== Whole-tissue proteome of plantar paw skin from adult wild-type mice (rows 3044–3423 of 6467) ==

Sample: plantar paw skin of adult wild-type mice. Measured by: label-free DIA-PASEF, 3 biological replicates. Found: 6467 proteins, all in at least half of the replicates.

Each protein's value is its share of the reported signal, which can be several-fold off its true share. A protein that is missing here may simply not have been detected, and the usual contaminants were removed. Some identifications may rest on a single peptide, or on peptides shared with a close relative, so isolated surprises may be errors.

gene_name	description	amount (ppm)	detected_in
Trip12	E3 ubiquitin-protein ligase TRIP12	40	3/3
Eif2s3y	Eukaryotic translation initiation factor 2 subunit 3, Y-linked	40	2/3
Srpra	Signal recognition particle receptor subunit alpha	40	3/3
Gm11992	Uncharacterized protein C7orf57 homolog	40	3/3
Rbms1	RNA-binding motif, single-stranded-interacting protein 1	40	3/3
Rrs1	Ribosome biogenesis regulatory protein homolog	40	3/3
Txnl4a	Thioredoxin-like protein 4A	40	3/3
Reep3	Receptor expression-enhancing protein 3	40	3/3
Cep170b	Centrosomal protein of 170 kDa protein B	40	3/3
Chmp6	Charged multivesicular body protein 6	40	3/3
Pon1	Serum paraoxonase/arylesterase 1	40	3/3
Septin4	Septin-4	40	3/3
Tbc1d10a	TBC1 domain family member 10A	40	3/3
Toe1	Target of EGR1 protein 1	40	3/3
Hhatl	Protein-cysteine N-palmitoyltransferase HHAT-like protein	40	3/3
Ca12	Carbonic anhydrase 12	40	3/3
Snap29	Synaptosomal-associated protein 29	40	3/3
Cstf3	Cleavage stimulation factor subunit 3	40	3/3
Taok1	Serine/threonine-protein kinase TAO1	40	3/3
Serpina3m	Serine protease inhibitor A3M	40	3/3
Lyar	Cell growth-regulating nucleolar protein	40	3/3
Mtmr10	Myotubularin-related protein 10	40	3/3
Pcid2	PCI domain-containing protein 2	40	3/3
Imp3	U3 small nucleolar ribonucleoprotein protein IMP3	40	3/3
Vps11	Vacuolar protein sorting-associated protein 11 homolog	40	3/3
Stat6	Signal transducer and transcription activator 6	39	3/3
Atp5pf	ATP synthase peripheral stalk subunit F6, mitochondrial	39	3/3
Mug2	Murinoglobulin-2	39	3/3
Coq6	Ubiquinone biosynthesis monooxygenase COQ6, mitochondrial	39	3/3
Stxbp6	Syntaxin-binding protein 6	39	3/3
Tmem115	Transmembrane protein 115	39	3/3
Nipsnap3b	Protein NipSnap homolog 3B	39	3/3
Rabgap1	Rab GTPase-activating protein 1	39	3/3
Abca12	Glucosylceramide transporter ABCA12	39	3/3
Gnpda1	Glucosamine-6-phosphate deaminase 1	39	3/3
Utp6	U3 small nucleolar RNA-associated protein 6 homolog	39	3/3
Ebna1bp2	Probable rRNA-processing protein EBP2	39	3/3
Pts	6-pyruvoyl tetrahydrobiopterin synthase	39	3/3
Tubb2b	Tubulin beta-2B chain	39	3/3
Ndufb3	NADH dehydrogenase [ubiquinone] 1 beta subcomplex subunit 3	39	3/3
Fbll1	RNA 2'-O-methyltransferase FBLL1	39	3/3
Aqp3	Aquaporin-3	39	3/3
Gpaa1	GPI-anchor transamidase component GPAA1	39	3/3
Nab2	NGFI-A-binding protein 2	39	3/3
Umps	Uridine 5'-monophosphate synthase	39	3/3
Polr2g	DNA-directed RNA polymerase II subunit RPB7	39	3/3
Mycbp2	E3 ubiquitin-protein ligase MYCBP2	39	3/3
Epx	Eosinophil peroxidase	39	3/3
Bicdl2	BICD family-like cargo adapter 2	39	3/3
Nbeal2	Neurobeachin-like protein 2	39	3/3
Wdr12	Ribosome biogenesis protein WDR12	39	3/3
Crp	C-reactive protein	39	3/3
Cog5	Conserved oligomeric Golgi complex subunit 5	39	3/3
Trappc11	Trafficking protein particle complex subunit 11	39	3/3
Pelp1	Proline-, glutamic acid- and leucine-rich protein 1	39	3/3
Nol6	Nucleolar protein 6	39	3/3
Pdpk1	3-phosphoinositide-dependent protein kinase 1	39	3/3
Gna15	Guanine nucleotide-binding protein subunit alpha-15	39	3/3
Raver1	Ribonucleoprotein PTB-binding 1	39	3/3
Ppfia3	Liprin-alpha-3	39	3/3
Rpp30	Ribonuclease P protein subunit p30	39	3/3
Cnot3	CCR4-NOT transcription complex subunit 3	39	3/3
Ifitm2	Interferon-induced transmembrane protein 2	39	3/3
Acot7	Cytosolic acyl coenzyme A thioester hydrolase	39	3/3
Ubap2	Ubiquitin-associated protein 2	39	3/3
Tmem30a	Cell cycle control protein 50A	39	3/3
Acy1	Aminoacylase-1	39	3/3
Serpinb13	Serpin B13	39	3/3
Dync1i1	Cytoplasmic dynein 1 intermediate chain 1	39	3/3
Cntn1	Contactin-1	39	3/3
Rbsn	Rabenosyn-5	39	3/3
Ubr3	E3 ubiquitin-protein ligase UBR3	39	3/3
Fuca1	Tissue alpha-L-fucosidase	39	3/3
Cpq	Carboxypeptidase Q	39	3/3
Mecr	Enoyl-[acyl-carrier-protein] reductase, mitochondrial	39	3/3
Vps39	Vam6/Vps39-like protein	39	3/3
Dnajc2	DnaJ homolog subfamily C member 2	39	3/3
Gmds	GDP-mannose 4,6 dehydratase	38	3/3
Anapc2	Anaphase-promoting complex subunit 2	38	3/3
Kdm1a	Lysine-specific histone demethylase 1A	38	3/3
Xpo4	Exportin-4	38	3/3
Tmem167a	Protein kish-A	38	3/3
Tox4	TOX high mobility group box family member 4	38	3/3
Abcb6	ATP-binding cassette sub-family B member 6	38	3/3
Ncbp3	Nuclear cap-binding protein subunit 3	38	3/3
Nln	Neurolysin, mitochondrial	38	3/3
Polr2b	DNA-directed RNA polymerase II subunit RPB2	38	3/3
Ube2g1	Ubiquitin-conjugating enzyme E2 G1	38	3/3
Ap3s1	AP-3 complex subunit sigma-1	38	3/3
Spag1	Sperm-associated antigen 1	38	3/3
Dynlt1	Dynein light chain Tctex-type 1	38	3/3
Matn2	Matrilin-2	38	3/3
Exosc5	Exosome complex component RRP46	38	3/3
Dnaja1	DnaJ homolog subfamily A member 1	38	3/3
Snap23	Synaptosomal-associated protein 23	38	3/3
Cds2	Phosphatidate cytidylyltransferase 2	38	3/3
Gopc	Golgi-associated PDZ and coiled-coil motif-containing protein	38	3/3
Cops7a	COP9 signalosome complex subunit 7a	38	3/3
Hmgcl	Hydroxymethylglutaryl-CoA lyase, mitochondrial	38	3/3
Armc10	Armadillo repeat-containing protein 10	38	3/3
Pfdn2	Prefoldin subunit 2	38	3/3
Qrich1	Transcriptional regulator QRICH1	38	3/3
Ece1	Endothelin-converting enzyme 1	38	3/3
Tdrd3	Tudor domain-containing protein 3	38	3/3
Cxadr	Coxsackievirus and adenovirus receptor homolog	38	3/3
Trdn	Triadin	38	3/3
Abcf3	ATP-binding cassette sub-family F member 3	38	3/3
Ptpn23	Tyrosine-protein phosphatase non-receptor type 23	38	3/3
Xrcc6	X-ray repair cross-complementing protein 6	38	3/3
Entpd5	Ectonucleoside triphosphate diphosphohydrolase 5	38	3/3
Nup85	Nuclear pore complex protein Nup85	38	3/3
Rap2c	Ras-related protein Rap-2c	38	3/3
Hdgfl2	Hepatoma-derived growth factor-related protein 2	38	3/3
Ptp4a2	Protein tyrosine phosphatase type IVA 2	38	3/3
Myd88	Myeloid differentiation primary response protein MyD88	38	3/3
Keap1	Kelch-like ECH-associated protein 1	38	3/3
Srp14	Signal recognition particle 14 kDa protein	38	3/3
Rfc3	Replication factor C subunit 3	38	3/3
Atl2	Atlastin-2	38	3/3
Vma21	Vacuolar ATPase assembly integral membrane protein Vma21	38	3/3
Ddah1	N(G),N(G)-dimethylarginine dimethylaminohydrolase 1	38	3/3
Rbm25	RNA-binding protein 25	38	3/3
Gatad2a	Transcriptional repressor p66 alpha	38	3/3
Gne	Bifunctional UDP-N-acetylglucosamine 2-epimerase/N-acetylmannosamine kinase	38	3/3
Pxn	Paxillin	38	3/3
Mgat2	Alpha-1,6-mannosyl-glycoprotein 2-beta-N-acetylglucosaminyltransferase	38	3/3
Nemf	Ribosome quality control complex subunit NEMF	38	3/3
Bag5	BAG family molecular chaperone regulator 5	38	3/3
Ptpn13	Tyrosine-protein phosphatase non-receptor type 13	38	3/3
Emilin1	EMILIN-1	38	3/3
Wdr91	WD repeat-containing protein 91	38	3/3
Ssh3	Protein phosphatase Slingshot homolog 3	38	3/3
Ric8a	Chaperone Ric-8A	38	3/3
Paip1	Polyadenylate-binding protein-interacting protein 1	37	3/3
Epn2	Epsin-2	37	3/3
Rnase4	Ribonuclease 4	37	3/3
Cask	Peripheral plasma membrane protein CASK	37	3/3
Mybph	Myosin-binding protein H	37	3/3
Prc1	Protein regulator of cytokinesis 1	37	2/3
Prkra	Interferon-inducible double-stranded RNA-dependent protein kinase activator A	37	3/3
Pycr3	Pyrroline-5-carboxylate reductase 3	37	3/3
Rabggta	Geranylgeranyl transferase type-2 subunit alpha	37	3/3
Hpf1	Histone PARylation factor 1	37	3/3
Stard5	StAR-related lipid transfer protein 5	37	3/3
Strn3	Striatin-3	37	3/3
Scara3	Scavenger receptor class A member 3	37	3/3
Nup62	Nuclear pore glycoprotein p62	37	3/3
Nudt4	Diphosphoinositol polyphosphate phosphohydrolase 2	37	3/3
Cd68	Macrosialin	37	3/3
Akap13	A-kinase anchor protein 13	37	3/3
Sypl2	Synaptophysin-like protein 2	37	3/3
Uqcrb	Cytochrome b-c1 complex subunit 7	37	3/3
Lamtor2	Ragulator complex protein LAMTOR2	37	3/3
Ubxn6	UBX domain-containing protein 6	37	3/3
Jph1	Junctophilin-1	37	3/3
IntS13	Integrator complex subunit 13	37	3/3
Ppp4c	Serine/threonine-protein phosphatase 4 catalytic subunit	37	3/3
Ptcd3	Small ribosomal subunit protein mS39	37	3/3
Dctn3	Dynactin subunit 3	37	3/3
Rab11fip5	Rab11 family-interacting protein 5	37	3/3
Acss2	Acetyl-coenzyme A synthetase, cytoplasmic	37	3/3
Smc4	Structural maintenance of chromosomes protein 4	37	3/3
Psme4	Proteasome activator complex subunit 4	37	3/3
Snx4	Sorting nexin-4	37	3/3
Pole3	DNA polymerase epsilon subunit 3	37	3/3
Stk26	Serine/threonine-protein kinase 26	37	3/3
Mrpl15	Large ribosomal subunit protein uL15m	37	3/3
Rbm7	RNA-binding protein 7	37	3/3
Pcyt2	Ethanolamine-phosphate cytidylyltransferase	37	3/3
Acbd5	Acyl-CoA-binding domain-containing protein 5	37	3/3
Ubxn7	UBX domain-containing protein 7	37	3/3
Tfam	Transcription factor A, mitochondrial	37	3/3
Taf9	Transcription initiation factor TFIID subunit 9	37	3/3
Nlrx1	NLR family member X1	37	3/3
Pla2g4a	Cytosolic phospholipase A2	37	3/3
Rab9a	Ras-related protein Rab-9A	37	3/3
Me2	NAD-dependent malic enzyme, mitochondrial	37	3/3
Sdr16c5/Sdr16c6	Epidermal retinol dehydrogenase 2	37	3/3
Nubp1	Cytosolic Fe-S cluster assembly factor NUBP1	37	3/3
Gpc1	Glypican-1	37	3/3
Scara5	Scavenger receptor class A member 5	37	3/3
Cops8	COP9 signalosome complex subunit 8	37	3/3
Khnyn	Protein KHNYN	37	2/3
Mrpl37	Large ribosomal subunit protein mL37	36	3/3
Fam83c	Protein FAM83C	36	3/3
Tmem41b	Transmembrane protein 41B	36	3/3
Aars2	Alanine--tRNA ligase, mitochondrial	36	3/3
Fads2b	Fatty acid desaturase 2-like protein FADS2B	36	3/3
Rwdd4	RWD domain-containing protein 4	36	3/3
Fn3krp	Ketosamine-3-kinase	36	3/3
Ube2e1	Ubiquitin-conjugating enzyme E2 E1	36	3/3
Mrps10	Small ribosomal subunit protein uS10m	36	3/3
Tmod2	Tropomodulin-2	36	3/3
Slc44a1	Choline transporter-like protein 1	36	3/3
Pgap1	GPI inositol-deacylase	36	3/3
Rcn2	Reticulocalbin-2	36	3/3
Dyrk1a	Dual specificity tyrosine-phosphorylation-regulated kinase 1A	36	3/3
Nup50	Nuclear pore complex protein Nup50	36	3/3
Eif2b5	Translation initiation factor eIF2B subunit epsilon	36	3/3
Dars2	Aspartate--tRNA ligase, mitochondrial	36	3/3
Stk4	Serine/threonine-protein kinase 4	36	3/3
Mgst3	Glutathione S-transferase 3, mitochondrial	36	3/3
Lsamp	Limbic system-associated membrane protein	36	3/3
Gfm1	Elongation factor G, mitochondrial	36	3/3
Prpf4b		36	3/3
Mrpl28	Large ribosomal subunit protein bL28m	36	3/3
Naprt	Nicotinate phosphoribosyltransferase	36	3/3
Vamp7	Vesicle-associated membrane protein 7	36	3/3
Dennd4c	DENN domain-containing protein 4C	36	3/3
Papola	Poly(A) polymerase alpha	36	3/3
Trpv4	Transient receptor potential cation channel subfamily V member 4	36	3/3
Ccdc6	Coiled-coil domain-containing protein 6	36	3/3
Coq9	Ubiquinone biosynthesis protein COQ9, mitochondrial	36	3/3
Wdr82	WD repeat-containing protein 82	36	3/3
Tmem87a	Transmembrane protein 87A	36	3/3
Wdr46	WD repeat-containing protein 46	36	3/3
Strip1	Striatin-interacting protein 1	36	3/3
Fa2h	Fatty acid 2-hydroxylase	36	3/3
Gjb5	Gap junction beta-5 protein	36	3/3
Lig3	DNA ligase 3	36	3/3
Clptm1l	Lipid scramblase CLPTM1L	36	3/3
Creb1	Cyclic AMP-responsive element-binding protein 1	36	3/3
Dusp22	Dual specificity protein phosphatase 22	36	3/3
Cops7b	COP9 signalosome complex subunit 7b	36	3/3
Rabggtb	Geranylgeranyl transferase type-2 subunit beta	36	3/3
Dennd10	DENN domain-containing protein 10	36	3/3
Sf3b5	Splicing factor 3B subunit 5	36	3/3
Mad2l1	Mitotic spindle assembly checkpoint protein MAD2A	36	3/3
Thoc1	THO complex subunit 1	36	3/3
Gpkow	G-patch domain and KOW motifs-containing protein	36	3/3
Exoc7	Exocyst complex component 7	36	3/3
Recql5	ATP-dependent DNA helicase Q5	36	2/3
Rab22a	Ras-related protein Rab-22A	36	3/3
Epn3	Epsin-3	36	3/3
Spart	Spartin	36	3/3
Med23	Mediator of RNA polymerase II transcription subunit 23	36	3/3
Brd3	Bromodomain-containing protein 3	36	3/3
Phf23	PHD finger protein 23	36	3/3
Cacna2d1	Voltage-dependent calcium channel subunit alpha-2/delta-1	36	3/3
Tmprss4	Transmembrane protease serine 4	36	3/3
Cgn	Cingulin	35	3/3
Dgka	Diacylglycerol kinase alpha	35	3/3
Crispld2	Cysteine-rich secretory protein LCCL domain-containing 2	35	3/3
Synpo	Synaptopodin	35	3/3
Dpf2	Zinc finger protein ubi-d4	35	3/3
Prpf38a	Pre-mRNA-splicing factor 38A	35	3/3
Nubp2	Cytosolic Fe-S cluster assembly factor NUBP2	35	3/3
Syt2	Synaptotagmin-2	35	3/3
Aadac	Arylacetamide deacetylase	35	3/3
Urod	Uroporphyrinogen decarboxylase	35	3/3
Atg5	Autophagy protein 5	35	3/3
Dcp1a	mRNA-decapping enzyme 1A	35	3/3
Numb	Protein numb homolog	35	3/3
Vps53	Vacuolar protein sorting-associated protein 53 homolog	35	3/3
Guk1	Guanylate kinase	35	3/3
Mag	Myelin-associated glycoprotein	35	3/3
Nudt14	Uridine diphosphate glucose pyrophosphatase NUDT14	35	3/3
Mia3	Transport and Golgi organization protein 1 homolog	35	3/3
Uaca	Uveal autoantigen with coiled-coil domains and ankyrin repeats	35	3/3
Trim2	Tripartite motif-containing protein 2	35	3/3
Spg21	Maspardin	35	3/3
C1qc	Complement C1q subcomponent subunit C	35	3/3
Dcaf13	DDB1- and CUL4-associated factor 13	35	3/3
Thoc6	THO complex subunit 6 homolog	35	3/3
Scd1	Acyl-CoA desaturase 1	35	3/3
Coq8a	Atypical kinase COQ8A, mitochondrial	35	3/3
Mrpl39	Large ribosomal subunit protein mL39	35	3/3
Ppp1r12b	Protein phosphatase 1 regulatory subunit 12B	35	3/3
Htt	Huntingtin	35	3/3
Synm	Synemin	35	3/3
Rab11fip1	Rab11 family-interacting protein 1	35	3/3
Elovl1	Very long chain fatty acid elongase 1	35	3/3
Sympk	Symplekin	35	3/3
Fnta	Protein farnesyltransferase/geranylgeranyltransferase type-1 subunit alpha	35	3/3
Nmral1	NmrA-like family domain-containing protein 1	35	3/3
Ndufa4l2	NADH dehydrogenase [ubiquinone] 1 alpha subcomplex subunit 4-like 2	35	3/3
Hpca/Hpcal1	Neuron-specific calcium-binding protein hippocalcin	35	3/3
Grhl1	Grainyhead-like protein 1 homolog	35	3/3
Rmdn3	Regulator of microtubule dynamics protein 3	35	3/3
Ubxn4	UBX domain-containing protein 4	35	3/3
Fxyd2	Sodium/potassium-transporting ATPase subunit gamma	35	3/3
Rpa3	Replication protein A 14 kDa subunit	35	3/3
Irf2bp2	Interferon regulatory factor 2-binding protein 2	35	3/3
Larp4	La-related protein 4	35	3/3
Psmg1	Proteasome assembly chaperone 1	35	3/3
H2-Ab1		35	3/3
Msmo1	Methylsterol monooxygenase 1	35	3/3
Babam1	BRISC and BRCA1-A complex member 1	35	3/3
Camk1/Camk1d	Calcium/calmodulin-dependent protein kinase type 1	35	3/3
Arhgef6/Arhgef7	Rho guanine nucleotide exchange factor 6	35	3/3
Mfap2	Microfibrillar-associated protein 2	35	3/3
Exoc5	Exocyst complex component 5	34	3/3
Tmem205	Transmembrane protein 205	34	2/3
Armh3	Armadillo-like helical domain-containing protein 3	34	3/3
Tbc1d22a	TBC1 domain family member 22A	34	3/3
Gas6	Growth arrest-specific protein 6	34	3/3
Sqstm1	Sequestosome-1	34	3/3
Slc39a7	Zinc transporter SLC39A7	34	3/3
Txlna	Alpha-taxilin	34	3/3
Gusb	Beta-glucuronidase	34	3/3
Gas7	Growth arrest-specific protein 7	34	3/3
Cpne2	Copine-2	34	3/3
Svil	Supervillin	34	3/3
Vps18	Vacuolar protein sorting-associated protein 18 homolog	34	3/3
Erap1	Endoplasmic reticulum aminopeptidase 1	34	3/3
Plcg1	1-phosphatidylinositol 4,5-bisphosphate phosphodiesterase gamma-1	34	3/3
Tradd	Tumor necrosis factor receptor type 1-associated DEATH domain protein	34	3/3
Ube2v2	Ubiquitin-conjugating enzyme E2 variant 2	34	3/3
Tsr1	Pre-rRNA-processing protein TSR1 homolog	34	3/3
Sh3glb1/Sh3glb2	Endophilin-B1	34	3/3
Slc6a19	Sodium-dependent neutral amino acid transporter B(0)AT1	34	3/3
Pdp1	[Pyruvate dehydrogenase [acetyl-transferring]]-phosphatase 1, mitochondrial	34	3/3
Tmem123	Porimin	34	3/3
Os9	Protein OS-9	34	3/3
Nup133	Nuclear pore complex protein Nup133	34	3/3
Csnk1g1/Csnk1g3	Casein kinase I isoform gamma-1	34	3/3
Abcc1	Multidrug resistance-associated protein 1	34	3/3
Gpnmb	Transmembrane glycoprotein NMB	34	3/3
Nt5dc1	5'-nucleotidase domain-containing protein 1	34	3/3
Pkn2	Serine/threonine-protein kinase N2	34	3/3
Wdr18	WD repeat-containing protein 18	34	3/3
Noc2l	Nucleolar complex protein 2 homolog	34	3/3
Isg15	Ubiquitin-like protein ISG15	34	3/3
Elp3	Elongator complex protein 3	34	3/3
Tbc1d2b	TBC1 domain family member 2B	34	3/3
Abhd11	sn-1-specific diacylglycerol lipase ABHD11	34	3/3
Pold1	DNA polymerase delta catalytic subunit	34	3/3
Bysl	Bystin	34	3/3
Ciapin1	Anamorsin	34	3/3
Hgsnat	Heparan-alpha-glucosaminide N-acetyltransferase	34	3/3
Elmo3	Engulfment and cell motility protein 3	34	3/3
Ncam1	Neural cell adhesion molecule 1	34	3/3
Dock9	Dedicator of cytokinesis protein 9	34	3/3
Osgep	tRNA N6-adenosine threonylcarbamoyltransferase	34	3/3
Iws1	Protein IWS1 homolog	34	3/3
Tex10	Testis-expressed protein 10	34	3/3
Efnb1	Ephrin-B1	34	3/3
Pnn	Pinin	34	3/3
Wtap	Pre-mRNA-splicing regulator WTAP	34	3/3
Papss2	Bifunctional 3'-phosphoadenosine 5'-phosphosulfate synthase 2	34	3/3
Vamp4	Vesicle-associated membrane protein 4	34	3/3
Pkn1	Serine/threonine-protein kinase N1	34	3/3
Kpna1/Kpna6	Importin subunit alpha-5	34	3/3
Clasp2	CLIP-associating protein 2	34	3/3
Taok3	Serine/threonine-protein kinase TAO3	34	3/3
Deptor	DEP domain-containing mTOR-interacting protein	34	3/3
Ppfibp1	Liprin-beta-1	33	3/3
Ube2h	Ubiquitin-conjugating enzyme E2 H	33	3/3
Cd82	CD82 antigen	33	3/3
Thoc7	THO complex subunit 7 homolog	33	3/3
Abcg2	Broad substrate specificity ATP-binding cassette transporter ABCG2	33	3/3
Mapkapk3	MAP kinase-activated protein kinase 3	33	3/3
Ddx24	ATP-dependent RNA helicase DDX24	33	3/3
Ints11	Integrator complex subunit 11	33	3/3
Dnajc21	DnaJ homolog subfamily C member 21	33	3/3
Tdg	G/T mismatch-specific thymine DNA glycosylase	33	3/3
Sf3b4	Splicing factor 3B subunit 4	33	3/3
Pola2	DNA polymerase alpha subunit B	33	3/3
Ythdf2/Ythdf3	YTH domain-containing family protein 2	33	3/3
Dbn1	Drebrin	33	3/3
Vps4a	Vacuolar protein sorting-associated protein 4A	33	3/3
Bud31	Protein BUD31 homolog	33	3/3
Cd248	Endosialin	33	3/3
Frg1	Protein FRG1	33	3/3
Prkdc	DNA-dependent protein kinase catalytic subunit	33	3/3
Tmem106b	Transmembrane protein 106B	33	3/3
Wasl	Actin nucleation-promoting factor WASL	33	3/3
Wdr45	WD repeat domain phosphoinositide-interacting protein 4	33	3/3
Pdia5	Protein disulfide-isomerase A5	33	3/3
Capn5	Calpain-5	33	3/3
Vps52	Vacuolar protein sorting-associated protein 52 homolog	33	3/3
Slc37a2	Glucose-6-phosphate exchanger SLC37A2	33	3/3
Tubgcp4	Gamma-tubulin complex component 4	33	3/3
Znf706	Zinc finger protein 706	33	3/3
Trappc4	Trafficking protein particle complex subunit 4	33	3/3
Isyna1	Inositol-3-phosphate synthase 1	33	3/3
Pip4k2c	Phosphatidylinositol 5-phosphate 4-kinase type-2 gamma	33	3/3
Abat	4-aminobutyrate aminotransferase, mitochondrial	33	3/3
Dsg2	Desmoglein-2	33	3/3
Pelo	Protein pelota homolog	33	3/3